## SKP1A (SKP1-like protein 1A), Arabidopsis thaliana

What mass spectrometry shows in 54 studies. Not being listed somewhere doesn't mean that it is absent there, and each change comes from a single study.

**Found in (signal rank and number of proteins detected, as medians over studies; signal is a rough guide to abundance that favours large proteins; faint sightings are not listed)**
• mature pollen	#120 of 3700 (1 study)
• cell suspension culture	#830 of 4800 (1 study)
• root	#930 of 5500 (6 studies, 390 to 4600)
• cultured cells	#920 of 5100 (2 studies, 780 to 1100)
• seed	#1000 of 4600 (2 studies, 960 to 1100)
• leaf epidermis	#980 of 3700 (1 study)
• whole plant	#1100 of 4600 (4 studies, 1000 to 1200)
• shoot	#1100 of 3800 (2 studies, 790 to 1400)
• leaf epidermis (Arabidopsis thaliana with Fusarium graminearum)	#1100 of 3600 (1 study)
• seedling	#1400 of 4000 (17 studies, middle half 1000 to 2000)
• leaf	#1400 of 2700 (10 studies, middle half 850 to 1600)
• rosette	#1800 of 4000 (2 studies, 1600 to 2000)

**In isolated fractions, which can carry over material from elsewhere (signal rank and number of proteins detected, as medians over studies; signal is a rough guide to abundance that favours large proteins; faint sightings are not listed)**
• cell suspension culture, soluble fraction	#160 of 6000 (1 study)
• seedling, heat-stable proteome	#190 of 650 (1 study)
• hypocotyl, cytosol	#670 of 2900 (1 study)

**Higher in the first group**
• combined high light and chilling stress (72 h) vs control conditions, in Col-0 — rosette leaves of Arabidopsis thaliana Col-0 plants — 1.8x (n=3)
• pNHP2 line vs wild type — leaves of 28-day-old Arabidopsis thaliana plants — 1.6x (n=3)

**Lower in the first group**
• flg22 (16 h) vs untreated — 10-day-old Arabidopsis thaliana Col-0 seedlings grown in liquid culture — 2.2x (n=4)

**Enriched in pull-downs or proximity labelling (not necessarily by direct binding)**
• 3HA-FBW2 pull-down vs Col-0 control — anti-HA immunoprecipitates from Arabidopsis thaliana seedlings — quantified only in FBW2 bait (n=4)
• 3HA-FBW2 pull-down in ago1-27 mutant vs Col-0 control — anti-HA immunoprecipitates from Arabidopsis thaliana seedlings — quantified only in FBW2 in ago1-27 (n=4)
• GFP-FREE1 pull-down vs GFP alone — anti-GFP pull-downs from Arabidopsis thaliana seedlings — quantified only in GFP-FREE1 (n=3)
• 5PCP-InsP5 bead pull-down vs control beads — shoots of 3-week-old Arabidopsis thaliana seedlings — quantified only in InsP7 analog beads (n=2)